**HP1BP3 Heterochromatin protein 1-binding protein 3, Homo sapiens (entries 1 to 248 of 1242)**

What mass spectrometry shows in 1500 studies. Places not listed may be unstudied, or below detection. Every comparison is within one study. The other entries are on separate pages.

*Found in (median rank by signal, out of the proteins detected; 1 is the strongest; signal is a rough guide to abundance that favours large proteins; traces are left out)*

  NCI-H660 cells — rank 50 of 9500 (1 study)
  medulloblastoma tumor — rank 51 of 8300 (1 study)
  cortical plate — rank 34 of 2600 (1 study)
  exocrine pancreas parenchyma — rank 38 of 2500 (1 study)
  naive T cells — rank 80 of 5400 (1 study)
  CD4+CCR6+ T cells — rank 78 of 5000 (1 study)
  conventional CD4+ T cells — rank 66 of 3000 (1 study)
  iPSC-derived neural cells — rank 120 of 8300 (1 study)
  spleen — rank 79 of 3200 (1 study)
  CD3+ T cells — rank 81 of 3100 (1 study)
  regulatory T cells — rank 81 of 3100 (1 study)
  glioma stem cells — rank 150 of 7000 (3 studies, 150 to 500)
  peripheral blood AML blasts — rank 140 of 5500 (1 study)
  thymus — rank 100 of 3100 (1 study)
  Purkinje cells — rank 110 of 3400 (1 study)
  pancreatic neuroendocrine neoplasm — rank 160 of 7000 (1 study)
  CD34+ hematopoietic stem/progenitor cells — rank 160 of 7000 (1 study)
  ventricular zone — rank 100 of 2600 (1 study)
  diffuse intrinsic pontine glioma cells — rank 110 of 2600 (1 study)
  KM12 cells — rank 160 of 5500 (2 studies, 150 to 170)
  neurons — rank 160 of 5800 (1 study)
  iPSC-derived cardioids — rank 150 of 4600 (1 study)
  skin tumor — rank 130 of 3500 (2 studies, 110 to 150)
  LGG275 astrocytoma cells — rank 160 of 5300 (1 study)
  iPSC-derived dopaminergic neurons — rank 220 of 8800 (1 study)
  retina — rank 150 of 4100 (2 studies, 140 to 150)
  striatum — rank 68 of 840 (1 study)
  synovial membrane — rank 200 of 7000 (1 study)
  AML blasts — rank 180 of 5800 (2 studies, 160 to 200)
  peripheral blood leukemia cells — rank 180 of 5600 (3 studies, 150 to 190)
  metastatic pancreatic ductal adenocarcinoma tumor — rank 200 of 7000 (1 study)
  dentate gyrus — rank 170 of 4900 (1 study)
  memory T cells — rank 180 of 5500 (1 study)
  cortical organoids — rank 180 of 4800 (5 studies, 140 to 310)
  exocrine pancreas — rank 200 of 5800 (2 studies, 140 to 260)
  adipose tissue mast cells — rank 150 of 3000 (1 study)
  skin mast cells — rank 150 of 2900 (1 study)
  naive B cells — rank 160 of 3300 (2 studies, 150 to 160)
  ovarian carcinoma — rank 180 of 4400 (1 study)
  B cells — rank 150 of 2900 (3 studies, 23 to 280)
  umbilical cord blood — rank 130 of 2200 (1 study)
  medial ganglionic eminence — rank 77 of 760 (1 study)
  pericytes — rank 230 of 6500 (1 study)
  tumor — rank 220 of 6200 (1 study)
  articular chondrocytes — rank 250 of 7200 (1 study)
  H441 cells — rank 260 of 7600 (3 studies, 170 to 1300)
  CD8+ CAR-T cells — rank 240 of 6400 (1 study)
  induced regulatory T cells — rank 180 of 3500 (1 study)
  MD55A3 cells — rank 270 of 7700 (1 study)
  cerebellar white matter — rank 92 of 890 (1 study)
  double-positive cells — rank 240 of 5800 (1 study)
  CD4+ T cells — rank 160 of 2700 (5 studies, 62 to 380)
  iPSC-derived endothelial cells — rank 260 of 6700 (1 study)
  TT cells — rank 290 of 8100 (1 study)
  HMy2.C1R cells — rank 280 of 7700 (1 study)
  peripheral blood mononuclear cells — rank 250 of 5900 (5 studies, 170 to 400)
  endometrium — rank 200 of 4000 (1 study)
  SET-2 cells — rank 260 of 5900 (1 study)
  intermediate monocytes — rank 220 of 4100 (1 study)
  oral squamous cell carcinoma — rank 230 of 4600 (1 study)
  induced neurons — rank 270 of 5900 (5 studies, 100 to 1500)
  placental villi — rank 200 of 3200 (1 study)
  ovary — rank 210 of 3600 (2 studies, 160 to 270)
  anterior lens capsule — rank 260 of 5500 (1 study)
  blood neutrophils — rank 210 of 3500 (10 studies, middle half 200 to 350)
  lateral ganglionic eminence — rank 100 of 770 (1 study)
  pluripotent stem cell-derived neurons — rank 230 of 4100 (1 study)
  ReN-derived astrocytes — rank 180 of 2300 (1 study)
  low-grade serous ovarian carcinoma cell lines — rank 270 of 5500 (1 study)
  placental villi (Homo sapiens with Zika virus) — rank 210 of 3200 (1 study)
  RH36 cells — rank 240 of 4300 (1 study)
  kidney tubules — rank 260 of 5000 (1 study)
  iPSC-derived astrocytes — rank 320 of 6800 (4 studies, 95 to 640)
  subplate — rank 110 of 830 (1 study)
  MOLT-4 cells — rank 290 of 5600 (2 studies, 200 to 380)
  medulloblastoma — rank 350 of 7700 (2 studies, 44 to 650)
  KM12L4a cells — rank 300 of 5600 (1 study)
  osteosarcoma cells — rank 340 of 7100 (1 study)
  THP-1 cells (Homo sapiens with Semliki Forest virus) — rank 280 of 4900 (1 study)
  SEM cells — rank 360 of 8100 (1 study)
  bone marrow plasma cells — rank 290 of 4900 (2 studies, 180 to 400)
  Merkel cell carcinoma xenograft tumor (Homo sapiens with Mus musculus) — rank 420 of 11000 (1 study)
  N/TERT-1 keratinocytes — rank 340 of 6900 (1 study)
  cancer cell lines — rank 350 of 6900 (2 studies, 180 to 530)
  cancer-associated fibroblasts — rank 350 of 6700 (2 studies, 220 to 490)
  kidney organoids — rank 270 of 3800 (2 studies, 74 to 460)
  CD34+ bone marrow cells — rank 280 of 4100 (1 study)
  HLE-B3 cells — rank 300 of 4600 (1 study)
  iPSC-derived astrocytes (Homo sapiens with JC polyomavirus) — rank 380 of 7600 (1 study)
  stem cell-derived cardiomyocyte aggregates — rank 280 of 4000 (1 study)
  olfactory mucosa — rank 260 of 3300 (1 study)
  pancreatic islets — rank 300 of 4700 (3 studies, 150 to 330)
  neutrophils — rank 240 of 2900 (5 studies, 170 to 1100)
  cerebral organoids — rank 330 of 5400 (9 studies, middle half 180 to 610)
  MEG-01 cells — rank 380 of 7300 (2 studies, 360 to 410)
  HSMM-C3 cells — rank 290 of 4100 (1 study)
  OV231 cells — rank 380 of 7200 (1 study)
  SNU-C5 cells (Homo sapiens with Escherichia coli) — rank 430 of 9100 (1 study)
  thyroid gland — rank 290 of 4000 (3 studies, 160 to 360)
  TIG-3 cells — rank 370 of 6700 (1 study)
  Ewing sarcoma xenograft tumors (Homo sapiens with Mus musculus) — rank 340 of 5600 (1 study)
  synovial fibroblasts — rank 360 of 6000 (1 study)
  ovarian tumor — rank 400 of 7300 (3 studies, 220 to 590)
  dorsal subventricular zone — rank 130 of 770 (1 study)
  Flp-In T-REx 293 cells — rank 430 of 8300 (1 study)
  brain organoids (Homo sapiens with Oropouche virus) — rank 340 of 5200 (1 study)
  VCaP cells — rank 380 of 6300 (2 studies, 220 to 540)
  HaCaT cells (Homo sapiens with Human alphaherpesvirus 1) — rank 360 of 5800 (1 study)
  iPSC-derived neuronal cells — rank 420 of 7600 (1 study)
  skin-derived mast cells — rank 310 of 4100 (1 study)
  pericytes (Homo sapiens with Severe acute respiratory syndrome coronavirus 2) — rank 390 of 6500 (1 study)
  iPSC-derived midbrain progenitor cells — rank 400 of 6700 (1 study)
  fibroblasts (Homo sapiens with Human betaherpesvirus 5) — rank 400 of 6900 (1 study)
  SNU-C5 cells — rank 430 of 8000 (1 study)
  iPSC-derived podocytes — rank 280 of 3400 (1 study)
  spinal cord — rank 140 of 820 (1 study)
  neural progenitor cells — rank 400 of 6500 (4 studies, 150 to 700)
  LS180 cells — rank 510 of 11000 (1 study)
  pericytes (Homo sapiens with Human immunodeficiency virus 1 with Severe acute respiratory syndrome coronavirus 2) — rank 400 of 6500 (1 study)
  mobilized peripheral blood CD34+ cells — rank 450 of 8300 (1 study)
  KG-1a cells — rank 380 of 6000 (1 study)
  differentiated neurons — rank 280 of 3200 (1 study)
  astrocytes (Homo sapiens with Human immunodeficiency virus 1 with Severe acute respiratory syndrome coronavirus 2) — rank 380 of 5600 (1 study)
  cerebellum — rank 310 of 3700 (5 studies, 200 to 1100)
  OMM2.3 cells — rank 290 of 3300 (1 study)
  glomeruli — rank 210 of 1600 (3 studies, 170 to 210)
  mitral valve — rank 280 of 3000 (1 study)
  SK-MEL-28 cells — rank 440 of 7000 (2 studies, 290 to 580)
  ME-1 cells — rank 400 of 5800 (1 study)
  peripheral blood leukocytes — rank 340 of 4100 (1 study)
  leukemic stem/progenitor cells — rank 470 of 7800 (1 study)
  white blood cells — rank 240 of 2100 (2 studies, 230 to 260)
  oral squamous cell carcinoma tissue — rank 220 of 1700 (1 study)
  monocytes — rank 290 of 2900 (4 studies, 160 to 510)
  SK-MEL-239 cells — rank 370 of 4700 (1 study)
  ovarian clear cell carcinoma cells — rank 430 of 6100 (1 study)
  KMS-34 cells — rank 380 of 4700 (1 study)
  HFFF2 cells — rank 450 of 6700 (1 study)
  Ishikawa cells — rank 410 of 5400 (2 studies, 200 to 620)
  chronic lymphocytic leukemia cells — rank 360 of 4000 (2 studies, 160 to 550)
  pleura — rank 420 of 5500 (1 study)
  PNT1A cells — rank 410 of 5300 (1 study)
  iPSC-derived retinal pigment epithelium — rank 490 of 7600 (1 study)
  bone marrow mesenchymal stromal cells — rank 400 of 4800 (2 studies, 380 to 410)
  cortical neurons — rank 270 of 2200 (1 study)
  ML-2 cells — rank 440 of 5800 (1 study)
  HFFF-TERT fibroblasts — rank 480 of 6900 (2 studies, 450 to 510)
  iPSC-derived cardiac cells — rank 480 of 6800 (1 study)
  cultured cancer cells — rank 530 of 8300 (1 study)
  mesangial cells — rank 490 of 6800 (1 study)
  A549 cells (Homo sapiens with Influenza A virus) — rank 490 of 7100 (4 studies, 460 to 820)
  SK-N-BE(2) cells (Homo sapiens with Human alphaherpesvirus 3) — rank 440 of 5600 (1 study)
  NALM-6 cells — rank 540 of 8100 (1 study)
  breast tumor — rank 340 of 3200 (9 studies, middle half 290 to 460)
  KM12C cells — rank 490 of 6800 (1 study)
  T-ALL cells — rank 410 of 4800 (2 studies, 270 to 560)
  bile duct — rank 310 of 2800 (2 studies, 250 to 380)
  tonsil — rank 360 of 3600 (2 studies, 250 to 460)
  giant cell tumor of bone cells — rank 500 of 7000 (1 study)
  KURAMOCHI cells — rank 430 of 5100 (1 study)
  COR-L24 cells — rank 560 of 8500 (1 study)
  KBM-7 cells — rank 530 of 7500 (1 study)
  bone marrow leukemic blasts — rank 280 of 2200 (1 study)
  testis — rank 380 of 3900 (2 studies, 230 to 540)
  pheochromocytoma cells — rank 370 of 3600 (1 study)
  monocytes (Homo sapiens with Zika virus) — rank 330 of 2800 (1 study)
  OCI-AML5 cells — rank 470 of 5900 (1 study)
  nasal mucosa — rank 390 of 4000 (1 study)
  colon cancer cells — rank 480 of 6100 (1 study)
  UT-7 cells — rank 480 of 5900 (1 study)
  RC-K8 cells — rank 550 of 7800 (1 study)
  astrocytes (Homo sapiens with Severe acute respiratory syndrome coronavirus 2) — rank 470 of 5600 (1 study)
  breast lobules — rank 190 of 900 (1 study)
  HEL92.1.7 cells — rank 480 of 5800 (1 study)
  ARPE-19 cells — rank 520 of 6600 (2 studies, 500 to 530)
  cervical squamous cell carcinoma cells — rank 510 of 6300 (1 study)
  BT-549 cells — rank 490 of 5900 (4 studies, 340 to 2100)
  proximal tubular epithelial cells — rank 510 of 6400 (1 study)
  iPSC-derived cortical neurons — rank 470 of 5500 (2 studies, 230 to 720)
  fibroblasts — rank 480 of 5700 (6 studies, 380 to 760)
  iPSC-derived neurons — rank 530 of 6800 (6 studies, 180 to 1700)
  meningioma — rank 260 of 1600 (2 studies, 180 to 340)
  LPS141 cells — rank 520 of 6600 (1 study)
  patient-derived glioblastoma cells — rank 410 of 4100 (1 study)
  HFFF-TERT fibroblasts (Homo sapiens with Vaccinia virus) — rank 540 of 6900 (2 studies, 500 to 580)
  kidney tubular epithelial cells — rank 620 of 9200 (1 study)
  RD cells — rank 570 of 7700 (2 studies, 370 to 760)
  high-grade glioma — rank 380 of 3500 (2 studies, 180 to 590)
  craniopharyngioma — rank 390 of 3600 (1 study)
  cartilage chondrocytes — rank 360 of 3100 (1 study)
  HPB-ALL cells — rank 370 of 3200 (1 study)
  OCI-AML2 cells — rank 510 of 6100 (1 study)
  KM12SM cells — rank 540 of 6700 (1 study)
  lymphoma cell lines — rank 630 of 9100 (1 study)
  SKOV3-IP1 cells — rank 530 of 6300 (1 study)
  RPMI-8226 cells — rank 460 of 4900 (3 studies, 310 to 510)
  low-density neutrophils — rank 380 of 3200 (1 study)
  THP-1 cells — rank 450 of 4400 (19 studies, middle half 360 to 570)
  internal thoracic artery endothelial cells — rank 370 of 3000 (1 study)
  HFFF-TERT fibroblasts (Homo sapiens with Human betaherpesvirus 5) — rank 570 of 7000 (2 studies, 560 to 570)
  adrenal gland — rank 540 of 6300 (3 studies, 200 to 870)
  gastric cancer cell lines — rank 590 of 7500 (1 study)
  Ewing sarcoma cells — rank 580 of 7300 (1 study)
  D283 Med cells — rank 670 of 9600 (1 study)
  22Rv1 cells — rank 490 of 5100 (9 studies, middle half 250 to 520)
  MRC-5 cells (Homo sapiens with Simian adenovirus Y25 with Severe acute respiratory syndrome coronavirus 2) — rank 530 of 5900 (1 study)
  THP-1 macrophages (Homo sapiens with Vaccinia virus) — rank 590 of 7200 (1 study)
  thyroid — rank 300 of 1900 (3 studies, 240 to 580)
  melanoma — rank 590 of 7300 (3 studies, 280 to 1700)
  telencephalic organoids — rank 530 of 5900 (1 study)
  RD cells (Homo sapiens with Enterovirus A71) — rank 360 of 2600 (1 study)
  osteoblasts — rank 590 of 7100 (1 study)
  RS4;11 cells — rank 530 of 5800 (1 study)
  DKFZ-BT66 cells — rank 530 of 5700 (1 study)
  glomerulus — rank 280 of 1600 (6 studies, 230 to 460)
  brain — rank 480 of 4700 (5 studies, 100 to 1200)
  T cells — rank 440 of 3900 (6 studies, 150 to 1800)
  CD8+ T cell clones — rank 370 of 2800 (1 study)
  prostate cancer cells — rank 590 of 7100 (3 studies, 400 to 790)
  pancreas — rank 420 of 3600 (6 studies, 140 to 1100)
  valve interstitial cells — rank 620 of 7600 (1 study)
  colon submucosa/wall — rank 390 of 3000 (1 study)
  EOL-1 cells — rank 550 of 5900 (1 study)
  OKF6/TERT1 cells — rank 460 of 4100 (1 study)
  vestibular schwannoma — rank 170 of 530 (1 study)
  hCMEC/D3 cells — rank 530 of 5500 (2 studies, 440 to 630)
  colon — rank 470 of 4300 (9 studies, middle half 420 to 610)
  frontal lobe — rank 390 of 3000 (1 study)
  glioblastoma tumor — rank 400 of 3100 (1 study)
  HSB-2 cells — rank 420 of 3300 (1 study)
  CD8+ T cells — rank 350 of 2400 (4 studies, 120 to 1100)
  activated CD4+ T cells — rank 430 of 3400 (1 study)
  MDA-MB-231-LM2 cells — rank 550 of 5600 (1 study)
  MV4-11 cells — rank 600 of 6700 (5 studies, 310 to 1000)
  air-liquid interface bronchial epithelial cultures (Homo sapiens with Rhinovirus C) — rank 320 of 1900 (1 study)
  P12-ICHIKAWA cells — rank 420 of 3300 (1 study)
  VL-17A cells — rank 580 of 6100 (1 study)
  WM239A cells — rank 630 of 7200 (1 study)
  ABC-1 cells — rank 430 of 3300 (1 study)
  MKL-1 cells (Homo sapiens with Merkel cell polyomavirus) — rank 460 of 3900 (1 study)
  OSU-CLL cells — rank 220 of 840 (1 study)
  retinal pigment epithelium — rank 630 of 7100 (1 study)
  olfactory neuroepithelial cells — rank 410 of 2900 (1 study)
  H4 cells — rank 540 of 5100 (1 study)
  liver sinusoidal endothelial cells — rank 620 of 6800 (1 study)
  brainstem organoids — rank 420 of 3000 (1 study)
  dermal microvascular endothelial cells — rank 620 of 6700 (2 studies, 540 to 710)
  A549 cells (Homo sapiens with Simian adenovirus Y25 with Severe acute respiratory syndrome coronavirus 2) — rank 610 of 6400 (1 study)